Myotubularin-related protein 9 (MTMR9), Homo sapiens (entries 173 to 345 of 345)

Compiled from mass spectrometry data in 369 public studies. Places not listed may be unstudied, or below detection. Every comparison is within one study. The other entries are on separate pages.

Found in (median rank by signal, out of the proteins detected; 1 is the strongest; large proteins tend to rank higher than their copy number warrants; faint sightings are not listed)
- SaOS-2 cells — rank 4000 of 7000 (1 study)
- cancer-associated fibroblasts — rank 3900 of 6700 (2 studies, 3700 to 4100)
- monocyte-derived macrophages — rank 3600 of 5800 (2 studies, 3600 to 3700)
- HEK293T cells — rank 4100 of 7300 (13 studies, middle half 3300 to 4500)
- Ewing sarcoma cells — rank 4100 of 7300 (1 study)
- LPS141 cells — rank 3900 of 6600 (1 study)
- cerebral organoids — rank 4000 of 6800 (5 studies, 1700 to 4800)
- WM239A cells — rank 4100 of 7200 (1 study)
- iPSC-derived neuronal cells — rank 4300 of 7600 (1 study)
- astrocytes — rank 3700 of 5600 (1 study)
- induced pluripotent stem cells — rank 4300 of 7800 (11 studies, middle half 4000 to 4500)
- differentiated neural progenitor cells — rank 3800 of 5900 (1 study)
- HT-29 cells — rank 4600 of 8600 (2 studies, 3000 to 6100)
- liver sinusoidal endothelial cells — rank 4100 of 6800 (1 study)
- astrocytes (Homo sapiens with Severe acute respiratory syndrome coronavirus 2) — rank 3700 of 5600 (1 study)
- OV81.2 cells — rank 4200 of 7200 (1 study)
- renal proximal tubular epithelial cells — rank 4300 of 7500 (1 study)
- skin organoid epidermis — rank 4200 of 7100 (1 study)
- glioma stem cells — rank 4600 of 8500 (2 studies, 3300 to 5900)
- HFFF-TERT fibroblasts — rank 4100 of 6900 (2 studies, 3700 to 4500)
- pancreatic tumor — rank 4500 of 8200 (2 studies, 4100 to 4900)
- microglia — rank 4200 of 7200 (1 study)
- GSC456 glioblastoma stem cells — rank 4200 of 7000 (1 study)
- MFM223 and MDA-MB-231 cells — rank 4200 of 6900 (1 study)
- cholangiocytes — rank 4300 of 7500 (1 study)
- Huh7 cells (Homo sapiens with Severe acute respiratory syndrome coronavirus 2) — rank 4400 of 7600 (1 study)
- head and neck squamous cell carcinoma tumor — rank 4800 of 9200 (1 study)
- exocrine pancreas — rank 4100 of 6700 (1 study)
- renal proximal tubular epithelial cells (Homo sapiens with BK polyomavirus) — rank 4400 of 7500 (1 study)
- NCI-H1975 cells — rank 4500 of 7900 (1 study)
- HFFF-TERT fibroblasts (Homo sapiens with Vaccinia virus) — rank 4200 of 6900 (2 studies, 4000 to 4400)
- organotypic epidermis — rank 4100 of 6700 (1 study)
- A673 cells — rank 3900 of 5900 (2 studies, 3500 to 4300)
- SK-N-BE(2) cells — rank 4200 of 6800 (2 studies, 4100 to 4200)
- MV4-11 cells — rank 4300 of 7400 (3 studies, 3900 to 4900)
- HEK293 Flp-In cells — rank 4700 of 8400 (1 study)
- dermal fibroblasts — rank 4000 of 6200 (4 studies, 3100 to 4500)
- SK-MEL-28 cells — rank 5300 of 11000 (1 study)
- iPSC-derived cardiomyocytes — rank 4100 of 6500 (3 studies, 4000 to 5800)
- U2OS cells — rank 4400 of 7400 (5 studies, 3700 to 5500)
- GAMG cells — rank 4300 of 7000 (2 studies, 4200 to 4300)
- stem cell-derived cerebral organoids — rank 3900 of 5600 (1 study)
- HFFF2 cells (Homo sapiens with Human betaherpesvirus 5) — rank 4300 of 6800 (1 study)
- MCF10A cells — rank 4400 of 7200 (5 studies, 2400 to 6200)
- liver — rank 4300 of 6900 (2 studies, 3700 to 5000)
- JJN-3 cells — rank 4800 of 8400 (1 study)
- HT-1080 cells — rank 4800 of 8500 (2 studies, 4200 to 5400)
- BLM cells — rank 4600 of 7700 (1 study)
- 22Rv1 cells — rank 4100 of 6200 (2 studies, 3300 to 4900)
- HFFF2 cells — rank 4300 of 6700 (1 study)
- K562 cells — rank 4600 of 7500 (9 studies, middle half 3700 to 4800)
- adrenal gland — rank 4400 of 6900 (2 studies, 3900 to 4900)
- MOLM-13 cells — rank 4000 of 5800 (3 studies, 1800 to 4300)
- HaCaT cells (Homo sapiens with Human alphaherpesvirus 1) — rank 4000 of 5800 (1 study)
- DLD-1 cells — rank 5000 of 8900 (3 studies, 3400 to 5900)
- OECM-1 cells — rank 4400 of 6700 (1 study)
- SNU-423 cells — rank 4300 of 6600 (1 study)
- choroid plexus organoids — rank 4300 of 6300 (1 study)
- MD55A3 cells — rank 4700 of 7700 (1 study)
- breast tumor — rank 4400 of 6700 (1 study)
- NCI-H2030 cells — rank 4800 of 7900 (1 study)
- Calu-3 cells (Homo sapiens with Severe acute respiratory syndrome coronavirus 2) — rank 4700 of 7400 (2 studies, 4300 to 5000)
- SW620 cells — rank 4800 of 7900 (1 study)
- 1321N1 cells — rank 5700 of 11000 (1 study)
- iPSC-derived microglia — rank 4500 of 6700 (2 studies, 4400 to 4500)
- A549 cells — rank 4700 of 7500 (9 studies, middle half 4400 to 5100)
- U-87 MG cells — rank 4900 of 7900 (2 studies, 4400 to 5300)
- lymphoma cell lines — rank 5200 of 9100 (1 study)
- cancer cell lines — rank 4500 of 6600 (1 study)
- CD34+ hematopoietic stem/progenitor cells — rank 4600 of 7000 (1 study)
- neural progenitor cells — rank 4700 of 7300 (3 studies, 3300 to 4800)
- SKOV3-IP1 cells — rank 4400 of 6300 (1 study)
- Jurkat cells — rank 4800 of 7500 (5 studies, 3700 to 4900)
- MDA-MB-231 cells — rank 5000 of 8200 (6 studies, 3000 to 5900)
- A549 cells (Homo sapiens with Simian adenovirus Y25 with Severe acute respiratory syndrome coronavirus 2) — rank 4500 of 6400 (1 study)
- HCT116 cells — rank 5200 of 8700 (5 studies, 5100 to 6000)
- LS1034 cells — rank 5000 of 7900 (1 study)
- H1299 cells — rank 4900 of 7500 (2 studies, 4400 to 5300)
- Ramos cells — rank 4700 of 6700 (2 studies, 4600 to 4700)
- D283 Med cells — rank 5600 of 9600 (1 study)
- A2780 cells — rank 5000 of 7600 (2 studies, 4900 to 5000)
- TT cells — rank 5100 of 8100 (1 study)
- MM.1S cells — rank 5200 of 8300 (1 study)
- fibroblasts (Homo sapiens with Human betaherpesvirus 5) — rank 4800 of 6900 (1 study)
- valve interstitial cells — rank 5000 of 7600 (1 study)
- MCF7 cells — rank 5100 of 7700 (4 studies, 4100 to 5300)
- metastatic pancreatic ductal adenocarcinoma tumor — rank 4800 of 7000 (1 study)
- SW1990 cells — rank 4900 of 7000 (1 study)
- Calu-3 cells — rank 5000 of 7400 (1 study)
- NCI-H1568 cells — rank 4900 of 7200 (1 study)
- A431 cells — rank 5300 of 7900 (1 study)
- MCF7 and T47D cells — rank 5100 of 7400 (1 study)
- Huh7 cells — rank 5700 of 9200 (2 studies, 4400 to 7000)
- OCI-Ly1 cells — rank 5300 of 7900 (1 study)
- PSN1 cells — rank 5700 of 8900 (1 study)
- HaCaT cells — rank 5400 of 8100 (2 studies, 4600 to 6300)
- prostate cancer cells — rank 6000 of 9600 (1 study)
- PANC-1 cells — rank 5700 of 8600 (1 study)
- SNU-C5 cells (Homo sapiens with Escherichia coli) — rank 6000 of 9100 (1 study)
- SK-MEL-2 cells — rank 5600 of 8000 (1 study)
- NCI-H660 cells — rank 6100 of 9500 (1 study)
- PC-3 cells — rank 6100 of 9000 (1 study)
- COR-L24 cells — rank 5900 of 8500 (1 study)

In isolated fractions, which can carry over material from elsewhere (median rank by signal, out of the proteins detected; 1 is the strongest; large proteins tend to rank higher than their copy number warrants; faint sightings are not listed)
- HEK293F cells, cytoplasm — rank 800 of 5700 (1 study)
- IMR-90 cells, insoluble fraction — rank 1600 of 7300 (1 study)
- angular gyrus, sarkosyl-insoluble fraction — rank 2000 of 7500 (1 study)

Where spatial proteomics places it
- cytosol, including cytoskeleton — MCF7 cells, NCI-H322 cells, U251 cells

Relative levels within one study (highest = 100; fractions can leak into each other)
- BT-549 cells 100, MCF7 cells 62, LCC2 cells 56, HCC1187 cells 56, down to HCC70 cells 30
- BT-549 cells 100, MDA-MB-231 cells 50, MDA-MB-468 cells 41, MDA-MB-453 cells 40, down to HCC1599 cells 37
- RPE1 cells 100, U2OS cells 76, HEK293T cells 62, HCT116 cells 56
- LPS141 cells 100, SK-MEL-147 cells 88, NCI-H1975 cells 65, BLM cells 59, down to SK-MEL-2 cells 34
- MIA PaCa-2 cells 100, Panc 10.05 cells 46, SW1990 cells 34, AsPC-1 cells 28, down to PANC-1 cells 21

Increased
- cortical organoids (IDMA medium) vs undifferentiated iPSCs, in 10-week cortical organoids differentiated from human induced pluripotent stem cells vs human induced pluripotent stem cells (UCLiOO017-A-1 line): 2.1-fold (n=3)
- cortical organoids (BrainPhys medium) vs undifferentiated iPSCs, in 10-week cortical organoids differentiated from human induced pluripotent stem cells vs human induced pluripotent stem cells (UCLiOO017-A-1 line): 1.7-fold (n=3)
- gefitinib-resistant HCC827/GR vs parental HCC827, in human HCC827 lung adenocarcinoma cells: 1.7-fold (n=3)
- Ngn2-induced neurons (18 days) vs hiPSCs, in human hiPSC-derived Ngn2-induced neurons vs human hiPSCs: 4-fold (n=2)
- day 4 vs day 0 of neuronal differentiation, in H9 human embryonic stem cells differentiating into induced neurons by NGN2 induction: 1.4-fold (n=2)
- day 6 vs day 0 of neuronal differentiation, in H9 human embryonic stem cells differentiating into induced neurons by NGN2 induction: 1.5-fold (n=2)
- day 12 vs day 0 of neuronal differentiation, in H9 human embryonic stem cells differentiating into induced neurons by NGN2 induction: 1.9-fold (n=2)
- 9 days of differentiation vs undifferentiated iPSCs, in human iPSC-derived NGN2-induced glial-free excitatory neurons (igNeurons) differentiated from iPSCs: 9.2-fold (n=3)
- day 40 neurons vs undifferentiated iPSCs, in human iPSC-derived NGN2-induced glial-free excitatory neurons (igNeurons) differentiated from iPSCs: 14-fold (n=3)
- day 7 of neuronal induction vs undifferentiated iPSCs, in human iPSC-derived cells carrying doxycycline-inducible NGN2, cultured feeder-free: 2.2-fold (n=3)
- day 14 of neuronal induction vs undifferentiated iPSCs, in human iPSC-derived cells carrying doxycycline-inducible NGN2, cultured feeder-free: 1.7-fold (n=3)
- day 3 of neuronal differentiation vs undifferentiated iPSCs, in human KOLF2.1J iPSCs differentiated into neurons in culture: 1.8-fold (n=5)
- day 7 of neuronal differentiation vs undifferentiated iPSCs, in human KOLF2.1J iPSCs differentiated into neurons in culture: 2.9-fold (n=5)
- day 10 of neuronal differentiation vs undifferentiated iPSCs, in human KOLF2.1J iPSCs differentiated into neurons in culture: 2.9-fold (n=5)
- day 14 of neuronal differentiation vs undifferentiated iPSCs, in human KOLF2.1J iPSCs differentiated into neurons in culture: 2.6-fold (n=5); this study has 2 more such comparisons
- day 5 vs day 0 of doxycycline-induced NGN3 differentiation, in human NGN3-inducible iPSC-derived neurons (NGN3m line) differentiated in culture: 2.4-fold (n=3)
- day 5 vs day 3 of doxycycline-induced NGN3 differentiation, in human NGN3-inducible iPSC-derived neurons (NGN3m line) differentiated in culture: 1.7-fold (n=3)
- chronic BRAF-inhibitor resistant vs parental, both DMSO-treated, in human K029A melanoma cells: 1.6-fold (n=3)
- MYLIP knockdown vs non-targeting control, in lysosomes isolated by Lyso-IP from human K562 CRISPRi cells (total lysosomal extract): 1.3-fold (n=3)
- LNCaP prostate cancer cells vs benign RWPE-1 cells, both in MEM, in human LNCaP prostate cancer cells vs human RWPE-1 benign prostate epithelial cells: 2.6-fold (n=3)
- 10 nM R1881 vs ethanol vehicle, in human LNCaP cells grown in charcoal-stripped serum medium: 2-fold (n=3)
- day 15 of differentiation vs day 0, wild type, in human LUHMES cells differentiated towards neurons in culture: 3-fold (n=3)
- TGF-β1 (10 days) vs untreated, in human MCF10A cells: 1.4-fold (n=2)
- palbociclib (7 days) vs DMSO, in serum-containing medium, in human MDA-MB-231 breast cancer cells: 1.3-fold (n=2)
- palbociclib (7 days) vs DMSO, serum-free medium for the last 24 h, in human MDA-MB-231 breast cancer cells: 1.4-fold (n=3)
- CAF-induced MDSC vs immature dendritic cells, in monocyte-derived myeloid cells from healthy human blood donors: quantified only in CAF-induced MDSC (n=3)
- CTCF degradation by IAA (48 h) vs untreated, in human SEM B-cell acute lymphoblastic leukemia cells carrying an auxin-inducible degron on CTCF: 1.4-fold (n=3)
- 500 nM decitabine vs untreated, in human SKOV3-IP1 ovarian cancer cells: 1.5-fold (n=3)
- PMA-differentiated M0 macrophages vs undifferentiated THP-1 monocytes, in PMA-differentiated human THP-1 macrophages vs human THP-1 cells: 1.7-fold (n=3)
- prostratin vs untreated, in human U1 promonocytic cells latently infected with HIV-1: 1.3-fold (n=3)
- 1 nM R1881 for 28 h vs DMSO, in human VCaP prostate cancer cells after 2 days in hormone-deprived medium: 1.6-fold (n=3)

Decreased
- EBV infection (4 days) vs uninfected, in primary B cells isolated from human peripheral blood and cultured: 1.3-fold (n=3)
- EBV infection (7 days) vs uninfected, in primary B cells isolated from human peripheral blood and cultured: 1.4-fold (n=3)
- EBV infection (14 days) vs uninfected, in primary B cells isolated from human peripheral blood and cultured: 1.5-fold (n=3)
- EBV infection (28 days) vs uninfected, in primary B cells isolated from human peripheral blood and cultured: 1.5-fold (n=3)
- chronic granulomatous disease vs healthy, in purified blood neutrophil granulocytes from humans: 2.4-fold (n=5)
- conversion into adipocyte-like cells vs non-converted fibroblasts, in normal human dermal fibroblasts cultured in vitro: 2.6-fold (n=6)
- miR-34a vs negative control siRNA, in human HEK293T cells: 1.3-fold (n=5)
- abasic-modified miR-34a vs negative control siRNA, in human HEK293T cells: 1.4-fold (n=5)
- testosterone, follistatin and myokine cocktail combined vs untreated, in human embryonic stem cell-derived skeletal muscle myotubes (GENEA016 line) differentiated in culture: 1.5-fold (n=3)
- follistatin vs untreated, in human embryonic stem cell-derived skeletal muscle myotubes (GENEA016 line) differentiated in culture: 1.5-fold (n=3)
- day 7 of differentiation vs day 0 iPSCs, in human Ff-I01 iPSCs differentiated into hepatocyte-like cells in 2D culture: 1.4-fold (n=3)
- day 11 of differentiation vs day 0 iPSCs, in human Ff-I01 iPSCs differentiated into hepatocyte-like cells in 2D culture: 1.6-fold (n=3)
- day 13 of differentiation vs day 0 iPSCs, in human Ff-I01 iPSCs differentiated into hepatocyte-like cells in 2D culture: 1.8-fold (n=3)
- day 17 of differentiation vs day 0 iPSCs, in human Ff-I01 iPSCs differentiated into hepatocyte-like cells in 2D culture: 2.4-fold (n=2)
- day 21 of differentiation vs day 0 iPSCs, in human Ff-I01 iPSCs differentiated into hepatocyte-like cells in 2D culture: 1.5-fold (n=3)
- day 10 vs day 1 of differentiation, without IGF1, in primary human myotubes differentiated in culture from skeletal muscle myoblasts in serum-free medium: 2-fold (n=4)
- JNJ-64619178 plus indisulam (96 h) vs DMSO, in human PSN1 pancreatic cancer cells: 1.5-fold (n=8)
- reconditioning with whole blood vs decellularized, in tissue-engineered human veins: 1.5-fold (n=15)

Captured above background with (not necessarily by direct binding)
- nsp1-BioID2 pull-down vs BioID2-HA control pull-down, in streptavidin pull-downs of biotinylated proteins from human HEK293 cells expressing BioID2 fusions: 6.9-fold (n=2)
- HA-miniTurboID-DPP9 S730A pull-down vs cells without bait, both with thapsigargin, in streptavidin pull-downs of biotinylated proteins from human HEK293 DPP9 knockout Flp-In T-REx cells: 7.8-fold (n=2)
- TwinStrep-AMPK alpha1 pull-down vs vector control pull-down, in Strep affinity pull-downs from human HEK293T cells: 4.2-fold (n=3)

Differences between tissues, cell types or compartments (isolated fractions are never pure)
- nucleus vs cytosol, resting cells, in Homo sapiens CD4+ T cells: 2.8-fold lower (n=3)
- membrane/organelle fraction vs cytosol, resting cells, in Homo sapiens CD4+ T cells: 2.5-fold lower (n=3)
- fibroblasts vs iPSCs, in Homo sapiens: 1.4-fold higher (n=3)
- nuclear fraction vs cytoplasmic fraction, in Homo sapiens HEK293F cells: quantified only in cytoplasm input (n=4)
- hepatic stellate cells vs hepatocytes, in Homo sapiens: quantified only in Stellate cells (n=3)
- HT-29 cells vs iPSCs, in Homo sapiens: 2.5-fold lower (n=3)
- islets vs exocrine tissue, non-pregnant, in Homo sapiens: 2.1-fold higher (n=6)
- RKO cells vs iPSCs, in Homo sapiens: 2.1-fold lower (n=3)

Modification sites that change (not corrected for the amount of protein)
- S548 phosphorylation (Q96QG7): monkeypox virus infection (24 h) vs mock, in human foreskin fibroblast HFF-1 cells: 2.2-fold higher (n=5)